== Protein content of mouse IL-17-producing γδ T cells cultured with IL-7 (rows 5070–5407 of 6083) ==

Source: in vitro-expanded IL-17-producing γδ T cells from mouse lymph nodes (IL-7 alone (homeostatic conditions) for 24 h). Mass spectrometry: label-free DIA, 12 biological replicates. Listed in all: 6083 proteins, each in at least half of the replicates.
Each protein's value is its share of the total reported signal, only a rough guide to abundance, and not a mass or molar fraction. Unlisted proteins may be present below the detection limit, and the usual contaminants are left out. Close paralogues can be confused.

Rank	Gene name	Protein name	Share (ppm)
5070	Tmlhe	Trimethyllysine dioxygenase, mitochondrial	12
5071	Trmt61a	tRNA (adenine(58)-N(1))-methyltransferase catalytic subunit TRMT61A	12
5072	Ints14	Integrator complex subunit 14	12
5073	Rbm15b	Putative RNA-binding protein 15B	12
5074	Eurl	Protein EURL homolog	12
5075	Dcp2	m7GpppN-mRNA hydrolase	12
5076	Cgas	Cyclic GMP-AMP synthase	12
5077	Q9QXA1		12
5078	Tars3	Threonine--tRNA ligase 2, cytoplasmic	12
5079	Sap130	Histone deacetylase complex subunit SAP130	12
5080	Anapc7	Anaphase-promoting complex subunit 7	12
5081	Rgp1	RAB6A-GEF complex partner protein 2	12
5082	Ttpal	Alpha-tocopherol transfer protein-like	12
5083	Pik3c2a	Phosphatidylinositol 4-phosphate 3-kinase C2 domain-containing subunit alpha	12
5084	Irs2	Insulin receptor substrate 2	12
5085	Secisbp2l	Selenocysteine insertion sequence-binding protein 2-like	12
5086	Il4r	Interleukin-4 receptor subunit alpha	12
5087	Bnip3	BCL2/adenovirus E1B 19 kDa protein-interacting protein 3	12
5088	Cpne2	Copine-2	12
5089	Brat1	Integrator complex assembly factor BRAT1	12
5090	Plxnd1	Plexin-D1	12
5091	Rcbtb1	RCC1 and BTB domain-containing protein 1	12
5092	Tjp2	Tight junction protein 2	12
5093	Slc38a7	Sodium-coupled neutral amino acid transporter 7	12
5094	Afg1l	AFG1-like ATPase	12
5095	Rbsn	Rabenosyn-5	12
5096	Ecd	Protein ecdysoneless homolog	12
5097	Pank4	4'-phosphopantetheine phosphatase	12
5098	Strada	STE20-related kinase adapter protein alpha	12
5099	Cd74	H-2 class II histocompatibility antigen gamma chain	12
5100	Sp3	Transcription factor Sp3	12
5101	Gcnt2	N-acetyllactosaminide beta-1,6-N-acetylglucosaminyl-transferase	12
5102	Mrpl53	Large ribosomal subunit protein mL53	12
5103	Opa3	Optic atrophy 3 protein homolog	12
5104	Mapk7	Mitogen-activated protein kinase 7	12
5105	Pnpla7	Patatin-like phospholipase domain-containing protein 7	12
5106	Crybg3	Beta/gamma crystallin domain-containing protein 3	12
5107	Tonsl	Tonsoku-like protein	12
5108	Shkbp1	SH3KBP1-binding protein 1	12
5109	Rnaseh1	Ribonuclease H1	12
5110	Yars2	Tyrosine--tRNA ligase, mitochondrial	12
5111	Ing3	Inhibitor of growth protein 3	12
5112	Aasdhppt	L-aminoadipate-semialdehyde dehydrogenase-phosphopantetheinyl transferase	12
5113	Znf330	Zinc finger protein 330	12
5114	Slc25a15	Mitochondrial ornithine transporter 1	12
5115	Dip2a	Disco-interacting protein 2 homolog A	12
5116	Chchd6	MICOS complex subunit Mic25	12
5117	B4galnt4	N-acetyl-beta-glucosaminyl-glycoprotein 4-beta-N-acetylgalactosaminyltransferase 1	11
5118	Irag2	Inositol 1,4,5-triphosphate receptor associated 2	11
5119	Phrf1	PHD and RING finger domain-containing protein 1	11
5120	Tsc2	Tuberin	11
5121	Poglut3	Protein O-glucosyltransferase 3	11
5122	Med28	Mediator of RNA polymerase II transcription subunit 28	11
5123	Traf3	TNF receptor-associated factor 3	11
5124	Lrrc14	Leucine-rich repeat-containing protein 14	11
5125	Wdr7	WD repeat-containing protein 7	11
5126	Cish	Cytokine-inducible SH2-containing protein	11
5127	Sh3pxd2b	SH3 and PX domain-containing protein 2B	11
5128	Trappc6a	Trafficking protein particle complex subunit 6A	11
5129	Smarcal1	SWI/SNF-related matrix-associated actin-dependent regulator of chromatin subfamily A-like protein 1	11
5130	Atxn1	Ataxin-1	11
5131	Foxj3	Forkhead box protein J3	11
5132	Rab6b	Ras-related protein Rab-6B	11
5133	Ktn1	Kinectin	11
5134	Trappc14	Trafficking protein particle complex subunit 14	11
5135	Knop1	Lysine-rich nucleolar protein 1	11
5136	Dst	Dystonin	11
5137	Peds1	Plasmanylethanolamine desaturase 1	11
5138	Znf598	E3 ubiquitin-protein ligase ZNF598	11
5139	Atg16l1	Autophagy-related protein 16-1	11
5140	Sirt1	NAD-dependent protein deacetylase sirtuin-1	11
5141	Slc7a6	Y+L amino acid transporter 2	11
5142	Cwc15	Spliceosome-associated protein CWC15 homolog	11
5143	Pik3ca	Phosphatidylinositol 4,5-bisphosphate 3-kinase catalytic subunit alpha isoform	11
5144	Cap2	Adenylyl cyclase-associated protein 2	11
5145	Acbd5	Acyl-CoA-binding domain-containing protein 5	11
5146	Brd7	Bromodomain-containing protein 7	11
5147	Gtf2h2	General transcription factor IIH subunit 2	11
5148	Cnep1r1	Nuclear envelope phosphatase-regulatory subunit 1	11
5149	Xaf1	XIAP-associated factor 1	11
5150	Tnfrsf1b	Tumor necrosis factor receptor superfamily member 1B	11
5151	Birc3	Baculoviral IAP repeat-containing protein 3	11
5152	Hirip3	HIRA-interacting protein 3	11
5153	Apbb1	Amyloid beta precursor protein binding family B member 1	11
5154	Gtf2h3	General transcription factor IIH subunit 3	11
5155	Ddb2	DNA damage-binding protein 2	11
5156	Med9	Mediator of RNA polymerase II transcription subunit 9	11
5157	Tmem245	Transmembrane protein 245	11
5158	Ap3m2	AP-3 complex subunit mu-2	11
5159	Ccr5	C-C chemokine receptor type 5	11
5160	Kdm1b	Lysine-specific histone demethylase 1B	11
5161	Pex3	Peroxisomal biogenesis factor 3	11
5162	Mtg1	Mitochondrial ribosome-associated GTPase 1	11
5163	Pcmtd2	Protein-L-isoaspartate O-methyltransferase domain-containing protein 2	11
5164	Whr1	Winged helix repair factor 1	11
5165	Tent4b	Terminal nucleotidyltransferase 4B	11
5166	Ripor2	Rho family-interacting cell polarization regulator 2	11
5167	Polr3b	DNA-directed RNA polymerase III subunit RPC2	11
5168	Mmab	Corrinoid adenosyltransferase MMAB	11
5169	Maea	E3 ubiquitin-protein transferase MAEA	11
5170	Uxt	Protein UXT	11
5171	Tsen34	tRNA-splicing endonuclease subunit Sen34	11
5172	Rsrc1	Serine/Arginine-related protein 53	11
5173	Dsn1	Kinetochore-associated protein DSN1 homolog	11
5174	Dlg1	Disks large homolog 1	11
5175	Rab28	Ras-related protein Rab-28	11
5176	Slc12a4	Solute carrier family 12 member 4	11
5177	Limk2	LIM domain kinase 2	11
5178	Sfn	14-3-3 protein sigma	11
5179	Pias1	E3 SUMO-protein ligase PIAS1	11
5180	Nktr	NK-tumor recognition protein	11
5181	Dnase2	Deoxyribonuclease-2-alpha	11
5182	Brd3	Bromodomain-containing protein 3	11
5183	Uros	Uroporphyrinogen-III synthase	11
5184	Znf740	Zinc finger protein 740	11
5185	Kmt5a	N-lysine methyltransferase KMT5A	11
5186	Pex13	Peroxisomal membrane protein PEX13	11
5187	Nebl	LIM zinc-binding domain-containing Nebulette	11
5188	Ap4e1	AP-4 complex subunit epsilon-1	11
5189	Junb	Transcription factor JunB	11
5190	Herpud1	Homocysteine-responsive endoplasmic reticulum-resident ubiquitin-like domain member 1 protein	11
5191	Usp38	Ubiquitin carboxyl-terminal hydrolase 38	11
5192	Fbxo28	F-box only protein 28	11
5193	Dennd3	DENN domain-containing protein 3	11
5194	Thap12	52 kDa repressor of the inhibitor of the protein kinase	11
5195	Orc2	Origin recognition complex subunit 2	11
5196	Zbtb11	Zinc finger and BTB domain-containing protein 11	11
5197	Fut11	GDP-fucose protein O-fucosyltransferase 4	11
5198	Dennd5a	DENN domain-containing protein 5A	11
5199	Acsl1	Long-chain-fatty-acid--CoA ligase 1	11
5200	Ddx51	ATP-dependent RNA helicase DDX51	11
5201	Rabac1	Prenylated Rab acceptor protein 1	11
5202	Minpp1	Multiple inositol polyphosphate phosphatase 1	11
5203	Arsa	Arylsulfatase A	11
5204	Nsmaf	Protein FAN	11
5205	Actr5	Actin-related protein 5	11
5206	Tmem230	Transmembrane protein 230	11
5207	Rusf1	RUS family member 1	11
5208	Yif1a	Protein YIF1A	11
5209	Lamc1	Laminin subunit gamma-1	11
5210	Map3k20	Mitogen-activated protein kinase kinase kinase 20	11
5211	Llph	Protein LLP homolog	11
5212	Dhrs13	Dehydrogenase/reductase SDR family member 13	11
5213	Cnst	Consortin	11
5214	Rnf145	RING finger protein 145	11
5215	Fut8	Alpha-(1,6)-fucosyltransferase	11
5216	Rlim	E3 ubiquitin-protein ligase RLIM	11
5217	Tsen2	tRNA-splicing endonuclease subunit Sen2	11
5218	Fam111a	Serine protease FAM111A	11
5219	Ttk	Dual specificity protein kinase TTK	11
5220	Fam76a	Protein FAM76A	11
5221	Bst2	Bone marrow stromal antigen 2	11
5222	Hace1	E3 ubiquitin-protein ligase HACE1	11
5223	Abcb10	ATP-binding cassette sub-family B member 10, mitochondrial	11
5224	Ptpn12	Tyrosine-protein phosphatase non-receptor type 12	10
5225	Nrp1	Neuropilin-1	10
5226	Zfyve1	Zinc finger FYVE domain-containing protein 1	10
5227	Vps50	Syndetin	10
5228	Bckdk	Branched-chain alpha-ketoacid dehydrogenase kinase	10
5229	Gatm	Glycine amidinotransferase, mitochondrial	10
5230	Poglut2	Protein O-glucosyltransferase 2	10
5231	Mettl2	tRNA N(3)-cytidine methyltransferase METTL2	10
5232	Slc15a3	Solute carrier family 15 member 3	10
5233	Gnptg	N-acetylglucosamine-1-phosphotransferase subunit gamma	10
5234	Ercc1	DNA excision repair protein ERCC-1	10
5235	Znhit6	Box C/D snoRNA protein 1	10
5236	Atox1	Copper transport protein ATOX1	10
5237	B4galt7	Beta-1,4-galactosyltransferase 7	10
5238	Il1r1	Interleukin-1 receptor type 1	10
5239	Tubgcp6	Gamma-tubulin complex component 6	10
5240	Zdhhc6	Palmitoyltransferase ZDHHC6	10
5241	Trim27	Zinc finger protein RFP	10
5242	Tsc22d3	TSC22 domain family protein 3	10
5243	Diaph3	Protein diaphanous homolog 3	10
5244	Cenpt	Centromere protein T	10
5245	Ubn1	Ubinuclein-1	10
5246	Dusp11	RNA/RNP complex-1-interacting phosphatase	10
5247	Piezo1	Piezo-type mechanosensitive ion channel component 1	10
5248	Rab12	Ras-related protein Rab-12	10
5249	Cenpe	Centromere-associated protein E	10
5250	Foxred1	FAD-dependent oxidoreductase domain-containing protein 1	10
5251	Rttn	Rotatin	10
5252	Bahd1	Bromo adjacent homology domain-containing 1 protein	10
5253	Med11	Mediator of RNA polymerase II transcription subunit 11	10
5254	Esco1	N-acetyltransferase ESCO1	10
5255	Sirt6	NAD-dependent protein deacylase sirtuin-6	10
5256	Mcl1	Induced myeloid leukemia cell differentiation protein Mcl-1 homolog	10
5257	C1galt1	Glycoprotein-N-acetylgalactosamine 3-beta-galactosyltransferase 1	10
5258	Ppfibp1	Liprin-beta-1	10
5259	Brd9	Bromodomain-containing protein 9	10
5260	Tor1aip2	Torsin-1A-interacting protein 2	10
5261	Foxk2	Forkhead box protein K2	10
5262	Bloc1s3	Biogenesis of lysosome-related organelles complex 1 subunit 3	10
5263	Bcl2l11	Bcl-2-like protein 11	10
5264	Pusl1	tRNA pseudouridine synthase-like 1	10
5265	Socs2	Suppressor of cytokine signaling 2	10
5266	Mgll	Monoglyceride lipase	9.9
5267	Bmp2k	BMP-2-inducible protein kinase	9.9
5268	Stk11ip	Serine/threonine-protein kinase 11-interacting protein	9.9
5269	Wdr47	WD repeat-containing protein 47	9.9
5270	Rai1	Retinoic acid-induced protein 1	9.9
5271	Surf1	Surfeit locus protein 1	9.9
5272	Rad54l2	Helicase ARIP4	9.9
5273	Cbx8	Chromobox protein homolog 8	9.8
5274	Nkap	NF-kappa-B-activating protein	9.8
5275	Cdkn2d	Cyclin-dependent kinase 4 inhibitor D	9.8
5276	Ugcg	Ceramide glucosyltransferase	9.8
5277	Mapkap1	Target of rapamycin complex 2 subunit MAPKAP1	9.8
5278	Cpe	Carboxypeptidase E	9.8
5279	Prr14	Proline-rich protein 14	9.8
5280	Tent2	Poly(A) RNA polymerase GLD2	9.7
5281	Ppfia2	Liprin-alpha-2	9.7
5282	Slc9a1	Sodium/hydrogen exchanger 1	9.7
5283	Kat8	Histone acetyltransferase KAT8	9.7
5284	Agtpbp1	Cytosolic carboxypeptidase 1	9.7
5285	Syne2	Nesprin-2	9.7
5286	Cwf19l2	CWF19-like protein 2	9.7
5287	Actr6	Actin-related protein 6	9.7
5288	Pank3	Pantothenate kinase 3	9.6
5289	Synj2	Synaptojanin-2	9.6
5290	Tma16	Translation machinery-associated protein 16	9.6
5291	Eef2k	Eukaryotic elongation factor 2 kinase	9.5
5292	Notch2	Neurogenic locus notch homolog protein 2	9.5
5293	Ttc9c	Tetratricopeptide repeat protein 9C	9.5
5294	Focad	Focadhesin	9.5
5295	Haus8	HAUS augmin-like complex subunit 8	9.5
5296	Nprl3	GATOR1 complex protein NPRL3	9.5
5297	Tmem260	Protein O-mannosyl-transferase TMEM260	9.5
5298	Banp	Protein BANP	9.5
5299	Adnp2	Activity-dependent neuroprotector homeobox protein 2	9.5
5300	Abhd2	Monoacylglycerol lipase ABHD2	9.5
5301	Ndufaf5	Arginine-hydroxylase NDUFAF5, mitochondrial	9.5
5302	Arhgap6	Rho GTPase-activating protein 6	9.5
5303	C2cd2l	Phospholipid transfer protein C2CD2L	9.5
5304	Rhbdd1	Rhomboid-related protein 4	9.4
5305	Ankrd28	Serine/threonine-protein phosphatase 6 regulatory ankyrin repeat subunit A	9.4
5306	Tcf20	Transcription factor 20	9.4
5307	Mmtag2	Multiple myeloma tumor-associated protein 2 homolog	9.4
5308	Ibtk	Inhibitor of Bruton tyrosine kinase	9.4
5309	Ripor1	Rho family-interacting cell polarization regulator 1	9.3
5310	Cd6	T-cell differentiation antigen CD6	9.3
5311	Ltv1	Protein LTV1 homolog	9.3
5312	Dph6	Diphthine--ammonia ligase	9.3
5313	Cenpq	Centromere protein Q	9.3
5314	Dnajc16	DnaJ homolog subfamily C member 16	9.3
5315	Smyd2	N-lysine methyltransferase SMYD2	9.3
5316	Galc	Galactocerebrosidase	9.3
5317	Malt1	Mucosa-associated lymphoid tissue lymphoma translocation protein 1 homolog	9.3
5318	Mcub	Calcium uniporter regulatory subunit MCUb, mitochondrial	9.3
5319	Chchd4	Mitochondrial intermembrane space import and assembly protein 40	9.3
5320	Sntb2	Beta-2-syntrophin	9.3
5321	Tbck	TBC domain-containing protein kinase-like protein	9.3
5322	Nus1	Dehydrodolichyl diphosphate synthase complex subunit Nus1	9.3
5323	Dhrs11	Dehydrogenase/reductase SDR family member 11	9.2
5324	Scaf1	Splicing factor, arginine/serine-rich 19	9.2
5325	Mrs2	Magnesium transporter MRS2 homolog, mitochondrial	9.2
5326	Peak1	Inactive tyrosine-protein kinase PEAK1	9.2
5327	Atp11c	Phospholipid-transporting ATPase 11C	9.2
5328	Tmem59	Transmembrane protein 59	9.2
5329	Med29	Mediator of RNA polymerase II transcription subunit 29	9.2
5330	Gle1	mRNA export factor GLE1	9.2
5331	Gatb	Glutamyl-tRNA(Gln) amidotransferase subunit B, mitochondrial	9.2
5332	Casp4	Caspase-4	9.1
5333	Tmem147	BOS complex subunit TMEM147	9.1
5334	Prrc2b	Protein PRRC2B	9.1
5335	Antkmt	Adenine nucleotide translocase lysine N-methyltransferase	9.1
5336	Kif20b	Kinesin-like protein KIF20B	9.1
5337	Lman2l	VIP36-like protein	9.1
5338	Rad54l	DNA repair and recombination protein RAD54-like	9.1
5339	Paat	ATPase PAAT	9.1
5340	Nf2	Merlin	9.1
5341	Retreg1	Reticulophagy regulator 1	9.1
5342	Smg5	Nonsense-mediated mRNA decay factor SMG5	9
5343	Arhgap10	Rho GTPase-activating protein 10	9
5344	Ccdc137	Coiled-coil domain-containing protein 137	9
5345	Mprip	Myosin phosphatase Rho-interacting protein	9
5346	Kdm2b	Lysine-specific demethylase 2B	9
5347	Med20	Mediator of RNA polymerase II transcription subunit 20	9
5348	Ubr3	E3 ubiquitin-protein ligase UBR3	9
5349	Nf1	Neurofibromin	8.9
5350	Trim59	Tripartite motif-containing protein 59	8.9
5351	Ankrd10	Ankyrin repeat domain-containing protein 10	8.9
5352	Pex16	Peroxisomal membrane protein PEX16	8.9
5353	Ripk2	Receptor-interacting serine/threonine-protein kinase 2	8.9
5354	Pear1	Platelet endothelial aggregation receptor 1	8.8
5355	Vps8	Vacuolar protein sorting-associated protein 8 homolog	8.8
5356	Nom1	Nucleolar MIF4G domain-containing protein 1	8.8
5357	Oxnad1	Oxidoreductase NAD-binding domain-containing protein 1	8.8
5358	Ing5	Inhibitor of growth protein 5	8.8
5359	Jak2	Tyrosine-protein kinase JAK2	8.8
5360	Atg13	Autophagy-related protein 13	8.8
5361	Cmc1	COX assembly mitochondrial protein homolog	8.8
5362	Tbc1d20	TBC1 domain family member 20	8.8
5363	Lax1	Lymphocyte transmembrane adapter 1	8.8
5364	Tfeb	Transcription factor EB	8.8
5365	Tgoln1	Trans-Golgi network integral membrane protein 1	8.7
5366	Pdrg1	p53 and DNA damage-regulated protein 1	8.7
5367	Aen	Apoptosis-enhancing nuclease	8.7
5368	Chchd1	Small ribosomal subunit protein mS37	8.7
5369	Stau1	Double-stranded RNA-binding protein Staufen homolog 1	8.7
5370	Irf1	Interferon regulatory factor 1	8.7
5371	Fig4	Polyphosphoinositide phosphatase	8.7
5372	Tmem259	Membralin	8.7
5373	Rc3h1	Roquin-1	8.7
5374	Rab31	Ras-related protein Rab-31	8.7
5375	Nsl1	Kinetochore-associated protein NSL1 homolog	8.7
5376	Zfpl1	Zinc finger protein-like 1	8.7
5377	Ric1	Guanine nucleotide exchange factor subunit RIC1	8.7
5378	Mospd2	Motile sperm domain-containing protein 2	8.6
5379	Milr1	Allergin-1	8.6
5380	Nfkbib	NF-kappa-B inhibitor beta	8.6
5381	Mcur1	Mitochondrial calcium uniporter regulator 1	8.6
5382	Tbpl1	TATA box-binding protein-like 1	8.6
5383	Dgkd	Diacylglycerol kinase delta	8.6
5384	Polr2m	DNA-directed RNA polymerase II subunit GRINL1A	8.6
5385	Stard5	StAR-related lipid transfer protein 5	8.6
5386	Bfar	Bifunctional apoptosis regulator	8.6
5387	Mrpl27	Large ribosomal subunit protein bL27m	8.6
5388	Mppe1	Metallophosphoesterase 1	8.6
5389	Cars2	Probable cysteine--tRNA ligase, mitochondrial	8.6
5390	Agap3	Arf-GAP with GTPase, ANK repeat and PH domain-containing protein 3	8.6
5391	Pom121	Nuclear envelope pore membrane protein POM 121	8.6
5392	Arid5a	AT-rich interactive domain-containing protein 5A	8.5
5393	Atn1	Atrophin-1	8.5
5394	Spen	Msx2-interacting protein	8.5
5395	Ahdc1	Transcription factor Gibbin	8.5
5396	Rb1cc1	RB1-inducible coiled-coil protein 1	8.5
5397	Atf2	Cyclic AMP-dependent transcription factor ATF-2	8.5
5398	Nol8	Nucleolar protein 8	8.5
5399	Urgcp	Up-regulator of cell proliferation	8.5
5400	Dffb	DNA fragmentation factor subunit beta	8.4
5401	Klhl11	Kelch-like protein 11	8.4
5402	Cdc45	Cell division control protein 45 homolog	8.4
5403	Rfx5	DNA-binding protein Rfx5	8.4
5404	Soat2	Sterol O-acyltransferase 2	8.4
5405	Phf20l1	PHD finger protein 20-like protein 1	8.4
5406	Wdr59	GATOR2 complex protein WDR59	8.4
5407	Phf12	PHD finger protein 12	8.4